Title: 5575286, SAP domain-containing protein, Aedes aegypti [A0A6I8U2E5]

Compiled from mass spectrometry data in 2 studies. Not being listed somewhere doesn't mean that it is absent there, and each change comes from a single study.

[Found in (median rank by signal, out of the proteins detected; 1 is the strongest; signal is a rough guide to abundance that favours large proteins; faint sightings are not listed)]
• Aag-2 cells (Aedes aegypti with Chikungunya virus) [#250 of 1300 (1 study)]
• Aag-2 cells [#320 of 1400 (1 study)]
• testis (Aedes aegypti with Wolbachia pipientis) [#1300 of 2400 (1 study)]

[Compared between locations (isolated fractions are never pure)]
• Aedes aegypti | early embryo vs testis | quantified only in testis (n=3)